Whole-cell proteome of cultured Treponema pedis strain T3552B from bovine digital dermatitis (1 to 517 of 1035)

Treponema pedis is one of the spirochete groups thought to cause bovine digital dermatitis, a painful infectious foot disease that lames cattle. The type strain T3552B, isolated from a lesion in UK cattle, was grown in routine culture. Whole cells were lysed in SDS, digested with trypsin and analysed by shotgun LC-MS/MS, and the spectra were searched against the strain's own predicted proteins.

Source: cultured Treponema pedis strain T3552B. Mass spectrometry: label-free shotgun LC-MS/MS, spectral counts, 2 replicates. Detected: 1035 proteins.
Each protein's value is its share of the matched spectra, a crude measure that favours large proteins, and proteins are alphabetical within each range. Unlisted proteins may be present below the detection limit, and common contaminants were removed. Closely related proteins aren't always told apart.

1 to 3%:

| symbol | description |
| --- | --- |
| TPE_0803 | Pyruvate ferredoxin/flavodoxin oxidoreductase |
| TPE_2679 | Coenzyme A disulfide reductase |
| TPE_2758 | Major outer sheath protein |

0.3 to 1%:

| symbol | protein |
| --- | --- |
| argF | Ornithine carbamoyltransferase |
| cfpA | Filament protein A |
| fhs | Formate--tetrahydrofolate ligase |
| flaA | Flagellar filament outer layer protein |
| fusA-2 | Elongation factor G |
| gcvP1 | Glycine dehydrogenase subunit 1 |
| gcvP2 | Probable glycine dehydrogenase (decarboxylating) subunit 2 |
| gcvT | aminomethyltransferase |
| gltA | Oxidoreductase |
| glyA | Serine hydroxymethyltransferase |
| grdC | Glycine reductase complex protein GrdC |
| grdD | Glycine reductase complex protein GrdD |
| grdE-2 | Glycine reductase complex proprotein GrdE2 |
| HMPREF9195_01334 | Serine/threonine protein kinase |
| HMPREF9195_01618 | Cytoplasmic filament protein A |
| lpdA | Dihydrolipoyl dehydrogenase |
| P21989 | Flagellar filament 33 kDa core protein |
| pepA | Probable cytosol aminopeptidase |
| ppdK | Pyruvate, phosphate dikinase |
| ptrB | Protease 2 |
| TPE_0017 | Adenylate/guanylate cyclase catalytic |
| TPE_0041 | Pyruvate, phosphate dikinase |
| TPE_0063 | Glycine reductase complex proprotein |
| TPE_0336 | Iron-containing alcohol dehydrogenase |
| TPE_0395 | 5'-nucleotidase |
| TPE_0431 | (R)-2-hydroxyglutaryl-CoA dehydratase subunit beta |
| TPE_0593 | Peptidase M16 domain-containing protein |
| TPE_0617 | Oligoendopeptidase F |
| TPE_0660 | Phosphatase/nucleotidase |
| TPE_0725 | Peptidase S9 prolyl oligopeptidase |
| TPE_0822 | prolyl oligopeptidase |
| TPE_0842 | NADH oxidase |
| TPE_0918 | NADH dehydrogenase (Quinone) |
| TPE_1176 | methylaspartate ammonia-lyase |
| TPE_1241 | Electron transfer flavoprotein-quinoneoxidoreductase ydiS |
| TPE_1245 | (Fe-S)-binding protein |
| TPE_1252 | Electron transfer flavoproteinalpha/beta-subunit |
| TPE_1411 | Membrane lipoprotein TmpC |
| TPE_1651 | Peptidase, M24 |
| TPE_1738 | proton-translocating NAD(P)(+) transhydrogenase |
| TPE_1762 | Rhodanese-like protein |
| TPE_1815 | M18 family aminopeptidase |
| TPE_1885 | 8-amino-7-ketopelargonate synthase |
| TPE_1890 | Malate dehydrogenase |
| TPE_1979 | Methyl-accepting chemotaxis protein |
| TPE_1984 | Elongation factor G |
| TPE_2092 | Oligopeptide ABC transporter substrate-bindingprotein |
| TPE_2133 | Glycine reductase complex selenoprotein GrdB2 |
| TPE_2205 | Flagellin |
| TPE_2206 | Flagellin |
| TPE_2272 | Peptidase S9 prolyl oligopeptidase active sitedomain-containing protein |
| TPE_2389 | Thioredoxin domain-containing protein |
| TPE_2481 | Lipoprotein |
| TPE_2584 | Alpha-2-macroglobulin domain-containing protein |
| TPE_2735 | Antigen p83/100 |
| TPE_2799 | Trypsin domain-containing protein |
| tufA | Elongation factor Tu |
| ydbK | Putative 2-oxoacid-flavodoxin fused oxidoreductase:conserved protein 4Fe-4S cluster binding protein |

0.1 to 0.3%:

| symbol | description |
| --- | --- |
| arcC | Carbamate kinase |
| asnC | Asparagine--tRNA ligase |
| aspA | Aspartate ammonia-lyase |
| atpA | V-type ATP synthase alpha chain |
| cheA | Chemotaxis protein CheA |
| cheW-1 | Chemotaxis protein CheW |
| cheW-2 | Purine-binding chemotaxis protein |
| cheY | Chemotaxis protein CheY |
| dnaK | Chaperone protein DnaK |
| ettA | Energy-dependent translational throttle protein EttA |
| fabF | 3-oxoacyl-[acyl-carrier-protein] synthase 2 |
| fabG | 3-oxoacyl-[acyl-carrier protein] reductase |
| folD | Bifunctional protein FolD |
| fusA | Elongation factor G |
| galM | Aldose 1-epimerase |
| gap | Glyceraldehyde-3-phosphate dehydrogenase |
| gapA | Glyceraldehyde-3-phosphate dehydrogenase |
| gcvH | Glycine cleavage system H protein |
| glmE | Glutamate mutase epsilon subunit |
| glyS | Glycine--tRNA ligase |
| groL | Chaperonin GroEL |
| guaB | Inosine 5-monophosphate dehydrogenase |
| hbpB | Hemin-binding protein B |
| HMPREF9195_00118 | ABC transporter substrate-binding protein PnrA-like domain-containing protein |
| HMPREF9195_00206 | Pyruvate:ferredoxin (Flavodoxin) oxidoreductase |
| HMPREF9195_00503 | Malate dehydrogenase (Oxaloacetate-decarboxylating) |
| HMPREF9195_00876 | 8-amino-7-ketopelargonate synthase |
| HMPREF9195_01151 | Ornithine carbamoyltransferase |
| HMPREF9195_01459 | Pyruvate, phosphate dikinase |
| HMPREF9195_01532 | Alcohol dehydrogenase iron-type/glycerol dehydrogenase GldA domain-containing protein |
| HMPREF9195_02113 | Chemotaxis protein CheY |
| HMPREF9195_02120 | Thioredoxin |
| hprA | Glycerate dehydrogenase |
| kbl | Threonine dehydrogenase |
| lysK | Lysine--tRNA ligase |
| megL | L-methionine gamma-lyase |
| mutL2 | Glutamate mutase |
| nqrA | Ion-translocating oxidoreductase complex subunit C |
| nrdA | Ribonucleoside-diphosphate reductase |
| pcp | Pyrrolidone-carboxylate peptidase |
| pdp | thymidine phosphorylase |
| pfk | ATP-dependent 6-phosphofructokinase |
| plsC | Putative phosphate acyltransferase |
| pntB | proton-translocating NAD(P)(+) transhydrogenase |
| polA | DNA polymerase I |
| prcA | Dentilisin component prcA like protein |
| prtP | Dentilisin component prtP like protein |
| recQ | DNA helicase RecQ |
| rfbA | Glucose-1-phosphate thymidylyltransferase |
| rpoB | DNA-directed RNA polymerase subunit beta |
| rpoC | DNA-directed RNA polymerase subunit beta' |
| selA | L-seryl-tRNA(Sec) selenium transferase |
| sH | ATP-dependent zinc metalloprotease FtsH |
| sppA | Signal peptide peptidase SppA |
| thiD | pyridoxal kinase |
| TPE_0016 | DUF4139 domain-containing protein |
| TPE_0042 | Uncharacterized protein |
| TPE_0059 | Cholinephosphate cytidylyltransferase/choline kinase |
| TPE_0062 | Betaine reductase complex component B subunitgamma |
| TPE_0067 | Iron compound ABC transporter periplasmic iron compound-binding protein |
| TPE_0071 | Desulfoferrodoxin/neelaredoxin |
| TPE_0165 | DHH super |
| TPE_0240 | Ankyrin repeat-containing protein |
| TPE_0248 | ABC transporter periplasmic substrate-binding protein |
| TPE_0311 | Treponemal membrane protein |
| TPE_0312 | Treponemal membrane protein |
| TPE_0320 | Uncharacterized protein |
| TPE_0344 | Outer membrane protein assembly factor BamA |
| TPE_0382 | DUF4198 domain-containing protein |
| TPE_0399 | Formiminotransferase-cyclodeaminase |
| TPE_0403 | M16 family peptidase |
| TPE_0412 | Outer membrane efflux protein |
| TPE_0413 | RND family efflux transporter MFP subunit |
| TPE_0422 | Endoribonuclease L-PSP |
| TPE_0441 | Uncharacterized protein |
| TPE_0456 | Aminopeptidase |
| TPE_0459 | Lipoprotein |
| TPE_0466 | LysM domain-containing protein |
| TPE_0469 | Endonuclease/exonuclease/phosphatase familyprotein |
| TPE_0470 | AMP-binding protein |
| TPE_0484 | OmpA protein |
| TPE_0504 | Arginine dihydrolase ArgZ/ArgE-like C-terminal second subdomain domain-containing protein |
| TPE_0505 | LOR/SDH bifunctional protein |
| TPE_0516 | 2-dehydro-3-deoxy-phosphogluconate aldolase |
| TPE_0521 | Endo-1,4-beta-xylanase |
| TPE_0536 | ABC transporter ATP-binding protein |
| TPE_0561 | Adenylate/guanylate cyclase catalytic |
| TPE_0594 | Peptidase M16 domain-containing protein |
| TPE_0614 | Lipoprotein |
| TPE_0631 | 76K protein |
| TPE_0668 | Uncharacterized protein |
| TPE_0674 | M20/M25/M40 family peptidase |
| TPE_0728 | Nucleotidyl transferase domain-containing protein |
| TPE_0756 | Cyclic nucleotide-binding protein |
| TPE_0763 | Serine protease |
| TPE_0773 | Band 7 protein |
| TPE_0790 | ABC transporter ATP-binding protein |
| TPE_0801 | Methyl-accepting chemotaxis protein |
| TPE_0818 | M18 family aminopeptidase |
| TPE_0821 | Ferritin |
| TPE_0826 | Putative nickel insertion protein |
| TPE_0827 | glutamate formimidoyltransferase |
| TPE_0850 | Lipoprotein |
| TPE_0857 | Glutathione peroxidase |
| TPE_0884 | Uncharacterized protein |
| TPE_0893 | Uncharacterized protein |
| TPE_0913 | Putative sulfonate/nitrate transport systemsubstrate-binding protein |
| TPE_0919 | Hydrogenase, Fe-only |
| TPE_0924 | Neutrophil-activating protein A |
| TPE_0928 | C_GCAxxG_C_C family protein |
| TPE_0963 | Methyl-accepting chemotaxis protein |
| TPE_0986 | Solute-binding family 5 protein |
| TPE_1058 | Lipoprotein |
| TPE_1068 | Lipopolysaccharide biosynthesis protein |
| TPE_1069 | Soluble ligand binding domain-containingprotein |
| TPE_1107 | Ferredoxin-NADP(+) reductase subunit alpha |
| TPE_1165 | Methyl-accepting chemotaxis protein |
| TPE_1170 | Methyl-accepting chemotaxis protein |
| TPE_1194 | SirA family protein |
| TPE_1195 | DbpA RNA-binding protein |
| TPE_1223 | Metallo-beta-lactamase |
| TPE_1246 | (Fe-S)-binding protein |
| TPE_1253 | Electron transfer flavoprotein subunit alpha |
| TPE_1291 | Surface antigen BspA |
| TPE_1400 | Rpn family recombination-promoting nuclease/putative transposase |
| TPE_1408 | Methyl-accepting chemotaxis protein |
| TPE_1458 | Formate acetyltransferase |
| TPE_1460 | Hsp20/alpha crystallin |
| TPE_1481 | Cytosol non-specific dipeptidase |
| TPE_1487 | Lipoprotein |
| TPE_1490 | TPR protein |
| TPE_1494 | Sigma factor regulatory protein |
| TPE_1504 | DUF2764 family protein |
| TPE_1508 | ornithine decarboxylase |
| TPE_1537 | KaiC-like domain-containing protein |
| TPE_1538 | Rubrerythrin |
| TPE_1556 | LysR family transcriptional regulator |
| TPE_1563 | TPR protein |
| TPE_1665 | ABC transporter substrate-binding protein |
| TPE_1680 | Carboxyl-terminal protease |
| TPE_1688 | Uncharacterized protein |
| TPE_1734 | Metallo-beta-lactamase |
| TPE_1744 | LD-carboxypeptidase |
| TPE_1769 | Rhodanese domain-containing protein |
| TPE_1782 | C4-type zinc ribbon domain-containing protein |
| TPE_1794 | Methyl-accepting chemotaxis protein |
| TPE_1796 | V-type ATPase 116 kDa subunit |
| TPE_1876 | Amino acid carrier |
| TPE_1888 | Tex protein |
| TPE_1889 | Peptidase M42 family protein |
| TPE_1903 | Zn-dependent protease |
| TPE_1904 | TldD/PmbA |
| TPE_1910 | Uncharacterized protein |
| TPE_1912 | ABC transporter permease |
| TPE_1913 | ABC transporter permease |
| TPE_1914 | ABC transporter ATP-binding protein |
| TPE_1915 | Lipoprotein |
| TPE_1918 | Uncharacterized protein |
| TPE_1922 | TPR protein |
| TPE_1926 | NHL repeat-containing protein |
| TPE_1960 | Aminotransferase |
| TPE_1961 | DUF1015 domain-containing protein |
| TPE_1963 | Iron-containing alcohol dehydrogenase |
| TPE_1980 | Thioredoxin |
| TPE_1998 | Lipoprotein |
| TPE_2006 | Oligopeptide-binding protein oppA |
| TPE_2007 | Modulator of DNA gyrase |
| TPE_2030 | 3-oxoacyl-[acyl-carrier-protein] reductase |
| TPE_2046 | Flagellin |
| TPE_2051 | 3-hydroxyacid dehydrogenase |
| TPE_2137 | Uncharacterized protein |
| TPE_2187 | TldD/PmbA |
| TPE_2188 | TldD/PmbA |
| TPE_2201 | Trypsin domain/PDZ |
| TPE_2214 | Phosphohexose mutase |
| TPE_2259 | Basic membrane protein |
| TPE_2287 | Uncharacterized protein |
| TPE_2291 | Coenzyme F420:L-glutamate ligase-like domain-containing protein |
| TPE_2294 | Cyclic nucleotide-binding protein |
| TPE_2325 | Uncharacterized protein |
| TPE_2353 | Band 7 domain-containing protein |
| TPE_2365 | Transport-associated protein |
| TPE_2369 | Uncharacterized protein |
| TPE_2396 | TPR domain-containing protein |
| TPE_2451 | Family 1 extracellular solute-binding protein |
| TPE_2471 | Long-chain-fatty-acid--CoA ligase |
| TPE_2480 | Monosaccharide-transporting ATPase |
| TPE_2510 | Oligopeptide/dipeptide ABC transporter ATP-binding protein |
| TPE_2511 | Oligopeptide/dipeptide ABC transporter ATP-binding protein |
| TPE_2526 | Flagellar filament outer layer protein FlaA |
| TPE_2527 | Flagellar filament outer layer protein FlaA |
| TPE_2529 | Late competence development protein ComFB |
| TPE_2547 | Uncharacterized protein |
| TPE_2552 | Nickel ABC transporter periplasmicnickel-binding protein |
| TPE_2561 | DUF1565 domain-containing protein |
| TPE_2589 | Peroxiredoxin |
| TPE_2610 | Periplasmic binding protein |
| TPE_2658 | Metallo-beta-lactamase |
| TPE_2685 | ATPase AAA |
| TPE_2711 | Lipoprotein |
| TPE_2730 | ATPase AAA |
| TPE_2738 | Lipoprotein |
| TPE_2750 | Uncharacterized protein TP-0789 domain-containing protein |
| TPE_2770 | Uncharacterized protein |
| TPE_2781 | Nucleoside transporter/FeoB GTPase Gate domain-containing protein |
| TPE_2783 | Outer membrane protein beta-barrel domain-containing protein |
| TPE_2784 | Outer membrane protein beta-barrel domain-containing protein |
| TPE_2785 | TPR protein |
| TPE_2796 | Lipoprotein |
| TPHV1_310011 | DUF4105 domain-containing protein |
| trxA | Thioredoxin |
| ykfD | Oligopeptide ABC transporter ATPase |

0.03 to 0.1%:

| gene | description |
| --- | --- |
| accC | biotin carboxylase |
| agcS | Sodium:alanine symporter family protein |
| aspS | Aspartate--tRNA(Asp/Asn) ligase |
| cbiK | Cobalt chelatase |
| cdd | Cytidine deaminase |
| cheX | Chemotaxis protein CheX |
| clpB | Chaperone protein ClpB |
| cobM | Precorrin-4 C(11)-methyltransferase |
| cobO | corrinoid adenosyltransferase |
| csn1 | CRISPR-associated endonuclease Cas9 |
| dfp | Coenzyme A biosynthesis bifunctional protein CoaBC |
| dmcB | Methyl-accepting chemotaxis protein DmcB |
| fabV | Trans-2-enoyl-CoA reductase |
| feoB | Ferrous iron transport protein B |
| fliY | Flagellar motor switch protein FliN |
| folP | Dihydropteroate synthase |
| fusA-1 | Elongation factor G |
| FUT82_00330 | RNA-binding transcriptional accessory protein |
| FUT82_01155 | Methyl-accepting chemotaxis protein |
| FUT82_11500 | IS5 family transposase |
| FUT82_14435 | Uncharacterized protein |
| FUT82_14470 | Methyl-accepting chemotaxis protein |
| gdhA | Glutamate dehydrogenase |
| glgC | Glucose-1-phosphate adenylyltransferase |
| glmS | Glutamine--fructose-6-phosphate aminotransferase [isomerizing] |
| gltP | DAACS family dicarboxylate/amino acid:sodium(Na+) or proton (H+) symporter |
| glyQS | Glycine--tRNA ligase |
| grdA | Glycine/sarcosine/betaine reductase complex protein A |
| HMPREF9195_00486 | Glycine/betaine/sarcosine/D-proline reductase family selenoprotein B |
| HMPREF9195_00555 | 2',3'-cyclic-nucleotide 2'-phosphodiesterase/3'-nucleotidase |
| HMPREF9195_00873 | DUF1565 domain-containing protein |
| HMPREF9195_00897 | PTS EIIA type-2 domain-containing protein |
| HMPREF9195_01199 | Glucose/galactose-binding lipoprotein |
| HMPREF9195_02104 | Flagellar filament outer layer protein |
| hslU | ATP-dependent protease ATPase subunit HslU |
| htrA-1 | Trypsin domain/PDZ |
| malQ | 4-alpha-glucanotransferase |
| mdlB12 | ABC-type multidrug/protein/lipid transportsystem, ATPase component |
| mglB | Glucose/galactose-binding lipoprotein |
| mreB | Cell shape-determining protein MreB |
| msrA | Multifunctional fusion protein |
| mtrF | Efflux pump component MtrF |
| nqrC | Na(+)-translocating NADH-quinone reductase subunit C |
| nrdF | Ribonucleoside-diphosphate reductase subunit beta |
| pcaC_2 | 4-carboxymuconolactone decarboxylase |
| pflB | Formate acetyltransferase |
| pip | Proline iminopeptidase |
| pnp | Polyribonucleotide nucleotidyltransferase |
| purC | Phosphoribosylaminoimidazole-succinocarboxamide synthase |
| purL | Phosphoribosylformylglycinamidine synthase subunit PurL |
| purQ | Phosphoribosylformylglycinamidine synthetase I |
| pyrH | Uridylate kinase |
| rplL | Large ribosomal subunit protein bL12 |
| secA | Protein translocase subunit SecA |
| selB | Selenocysteine-specific translation elongation factor |
| sudA | NADPH-dependent glutamate synthase |
| sufD | FeS assembly protein SufD |
| sY | Signal recognition particle-docking protein sY |
| tnaA | Tryptophanase |
| TPE_0035 | Diaminopimelate aminotransferase |
| TPE_0072 | Hexokinase |
| TPE_0147 | Flagellar Assembly Protein A N-terminal region domain-containing protein |
| TPE_0156 | Uncharacterized protein |
| TPE_0172 | Peptidyl-prolyl cis-trans isomerase |
| TPE_0246 | CCS family citrate carrier protein |
| TPE_0270 | DNA-binding response regulator |
| TPE_0289 | Iron ABC transporter substrate-binding protein |
| TPE_0301 | Thiamine ABC transporter thiamine-binding protein |
| TPE_0306 | Polysaccharide deacetylase |
| TPE_0327 | Uncharacterized protein |
| TPE_0328 | Metal dependent phosphohydrolase |
| TPE_0345 | Outer membrane protein |
| TPE_0358 | HAMP domain-containing protein |
| TPE_0365 | Carboxypeptidase regulatory-like domain-containing protein |
| TPE_0414 | Phosphonate-transporting ATPase |
| TPE_0415 | Permease |
| TPE_0417 | P-type Cu(2+) transporter |
| TPE_0423 | RNA methyltransferase |
| TPE_0434 | Methyl-accepting chemotaxis protein |
| TPE_0457 | Cysteine desulfurase |
| TPE_0492 | adenosylhomocysteine nucleosidase |
| TPE_0509 | diguanylate cyclase |
| TPE_0511 | EF-hand domain-containing protein |
| TPE_0525 | DJ-1 family protein |
| TPE_0546 | Lipoprotein |
| TPE_0549 | Amino acid ABC transporter amino acid-binding protein |
| TPE_0558 | TatD family hydrolase |
| TPE_0573 | RNA-binding protein KhpB N-terminal domain-containing protein |
| TPE_0577 | Uncharacterized protein |
| TPE_0586 | Glycerophosphoryl diester phosphodiesterase |
| TPE_0627 | Outer membrane protein beta-barrel domain-containing protein |
| TPE_0629 | Alkyl-dihydroxyacetonephosphate synthase |
| TPE_0741 | Sigma factor regulatory protein |
| TPE_0742 | Sigma factor regulatory protein |
| TPE_0760 | Threonine synthase |
| TPE_0769 | Transglutaminase |
| TPE_0774 | Band 7 protein |
| TPE_0783 | Adenosine deaminase |
| TPE_0784 | Carboxylesterase |
| TPE_0786 | Nitroreductase |
| TPE_0789 | ABC-2 type transporter transmembrane domain-containing protein |
| TPE_0797 | Transcriptional regulator MntR |
| TPE_0815 | Anti-sigma factor antagonist |
| TPE_0832 | Uncharacterized protein |
| TPE_0843 | Lipoprotein |
| TPE_0848 | Lipoprotein |
| TPE_0855 | Methyl-accepting chemotaxis protein |
| TPE_0917 | Ferredoxin-like protein |
| TPE_0925 | Methyl-accepting chemotaxis protein |
| TPE_0930 | SirA-like domain-containing protein |
| TPE_0936 | ABC transporter |
| TPE_0939 | (R)-2-hydroxyglutaryl-CoA dehydratase subunit beta |
| TPE_0945 | ATPase AAA |
| TPE_0978 | HTH cro/C1-type domain-containing protein |
| TPE_0984 | phosphoglycolate phosphatase |
| TPE_0985 | AMP-binding protein |
| TPE_1008 | Acetamidase/formamidase |
| TPE_1010 | Na+/H+ antiporter NhaC |
| TPE_1022 | U32 family peptidase |
| TPE_1051 | Band 7 domain-containing protein |
| TPE_1098 | Uncharacterized protein |
| TPE_1104 | DUF4912 domain-containing protein |
| TPE_1105 | Glycoside hydrolase |
| TPE_1111 | NAD-dependent epimerase/dehydratase domain-containing protein |
| TPE_1113 | Exopolysaccharide biosynthesis protein |
| TPE_1114 | Aldehyde oxidase and xanthine dehydrogenase |
| TPE_1130 | Uncharacterized protein |
| TPE_1131 | Uncharacterized protein |
| TPE_1133 | Uncharacterized protein |
| TPE_1180 | HD-GYP domain-containing protein |
| TPE_1197 | Adenylate/guanylate cyclase catalytic |
| TPE_1204 | Uncharacterized protein |
| TPE_1205 | CpXC domain-containing protein |
| TPE_1236 | OsmC family protein |
| TPE_1240 | Ferredoxin like protein |
| TPE_1244 | Heptaprenyl diphosphate synthase component II |
| TPE_1251 | L-lactate permease |
| TPE_1255 | ATPase AAA |
| TPE_1429 | UPF0597 protein TPE_1429 |
| TPE_1432 | Metal dependent phosphohydrolase |
| TPE_1434 | Uncharacterized protein |
| TPE_1438 | Transglutaminase-like domain-containing protein |
| TPE_1439 | Outer membrane protein beta-barrel domain-containing protein |
| TPE_1461 | DUF4954 domain-containing protein |
| TPE_1464 | DUF306 domain-containing protein |
| TPE_1471 | Methyl-accepting chemotaxis sensory transducerwith Cache sensor |
| TPE_1496 | Histidine kinase/HSP90-like ATPase domain-containing protein |
| TPE_1519 | Lipoprotein |
| TPE_1523 | V-type ATPase 116 kDa subunit |
| TPE_1551 | Lipoprotein |
| TPE_1557 | ABC transporter ATP-binding protein |
| TPE_1566 | Lipoprotein |
| TPE_1650 | Iron compound ABC transporter periplasmic iron compound-binding protein |
| TPE_1676 | Carbon starvation protein CstA |
| TPE_1689 | Acyltransferase |
| TPE_1749 | Uncharacterized protein |
| TPE_1761 | Aminoglycoside phosphotransferase domain-containing protein |
| TPE_1779 | Adenylosuccinate lyase |
| TPE_1808 | Uncharacterized protein |
| TPE_1816 | DUF2147 domain-containing protein |
| TPE_1884 | Phosphoribosyl transferase |
| TPE_1900 | TPR protein |
| TPE_1911 | Uncharacterized protein TP-0789 domain-containing protein |
| TPE_1923 | Sigma-54 dependent transcriptional regulator |
| TPE_1931 | Capsule assembly Wzi family protein |
| TPE_1944 | Probable ATP-binding protein YbiT |
| TPE_1945 | Glycosyl hydrolase |
| TPE_1947 | ATPase AAA |
| TPE_1948 | Uncharacterized protein |
| TPE_1955 | Lipoprotein |
| TPE_1978 | Ribosomal subunit interface protein |
| TPE_2008 | Modulator of DNA gyrase |
| TPE_2010 | Sodium:dicarboxylate symporter |
| TPE_2011 | Lipoprotein |
| TPE_2031 | Malonyl CoA-acyl carrier protein transacylase |
| TPE_2035 | Putative exported beta-lactamase protein |
| TPE_2039 | Protein HflC |
| TPE_2040 | Protein HflK |
| TPE_2043 | Fumarate hydratase |
| TPE_2044 | Fumarate hydratase |
| TPE_2089 | Peptide ABC transporter ATPase |
| TPE_2091 | Oligopeptide ABC transporter permease |
| TPE_2130 | Uncharacterized AAA domain-containing protein ycf46 |
| TPE_2131 | DEAD/DEAH box helicase |
| TPE_2136 | FecR protein domain-containing protein |
| TPE_2146 | Hemerythrin |
| TPE_2149 | Methyl-accepting chemotaxis protein |
| TPE_2203 | HEAT repeat domain-containing protein |
| TPE_2204 | Lipoprotein |
| TPE_2219 | Uncharacterized protein |
| TPE_2221 | LysM domain-containing protein |
| TPE_2227 | 4Fe4S-binding SPASM domain-containing protein |
| TPE_2229 | Cytidyltransferase-like protein |
| TPE_2231 | peptidoglycan glycosyltransferase |
| TPE_2235 | Tryptophan--tRNA ligase |
| TPE_2237 | Urocanate reductase |
| TPE_2242 | PilZ domain-containing protein |
| TPE_2273 | Mannosyltransferase |
| TPE_2288 | diguanylate cyclase |
| TPE_2293 | HDOD domain-containing protein |
| TPE_2295 | Cyclic nucleotide-binding protein |
| TPE_2297 | FAD:protein FMN transferase |
| TPE_2300 | Uncharacterized protein |
| TPE_2308 | Glutamate synthase (NADPH) small subunit |
| TPE_2309 | Fe-hydrogenase |
| TPE_2315 | DHH super, subfamily 1 |
| TPE_2316 | Uncharacterized protein |
| TPE_2324 | ABC transporter ATP-binding protein/permease |
| TPE_2335 | HTH OST-type domain-containing protein |
| TPE_2360 | FemAB |
| TPE_2379 | PilZ domain-containing protein |
| TPE_2466 | DUF1858 domain-containing protein |
| TPE_2487 | CarB |
| TPE_2495 | LemA |
| TPE_2503 | Uncharacterized protein |
| TPE_2518 | Uncharacterized protein |
| TPE_2544 | Uncharacterized protein |
| TPE_2582 | Flavin reductase like domain-containing protein |
| TPE_2594 | FecR protein domain-containing protein |
| TPE_2595 | Adenylate cyclase |
| TPE_2599 | Diguanylate cyclase |
| TPE_2605 | Galactoside ABC transporter permease |
| TPE_2647 | ATPase |
| TPE_2659 | Methyl-accepting chemotaxis protein |
| TPE_2660 | Uncharacterized protein |
| TPE_2674 | YeeE/YedE family integral membrane protein |
| TPE_2681 | Uncharacterized protein |
| TPE_2713 | AAA-ATPase-like domain-containing protein |
| TPE_2714 | endopeptidase La |
| TPE_2719 | Lipoprotein |
| TPE_2737 | PASTA domain containing protein |
| TPE_2751 | Putative RND superfamilyresistance-nodulation-cell division antibiotic:proton (H+) |
| TPE_2774 | peptidylprolyl isomerase |
| TPE_2787 | diguanylate cyclase |
| TPE_2797 | Uncharacterized protein |
| TPE_2802 | Nitrogen regulatory protein P-II |
| TPE_2804 | Polyketide cyclase |
| TPE_2805 | ABC transporter ATP-binding protein/permease |
| TPHV1_310010 | Methyl-accepting chemotaxis protein signaling domain protein |
| TPHV1_310012 | Uncharacterized protein |
| TPHV1_370014 | Uncharacterized protein |
| TPHV1_40128 | Uncharacterized protein |
| uvrA | UvrABC system protein A |
| yhfE | Peptidase M42 family protein |

The major outer sheath protein heads the list, and flagellar filament proteins and the cytoplasmic filament protein rank high, as expected for a spirochete. Amino acid fermentation enzymes are prominent: several glycine reductase complex subunits (GrdC, GrdD, GrdB2, GrdE2), the glycine cleavage proteins GcvP1, GcvP2 and GcvT, and serine hydroxymethyltransferase. Pyruvate ferredoxin oxidoreductase and pyruvate, phosphate dikinase point to anaerobic pyruvate metabolism.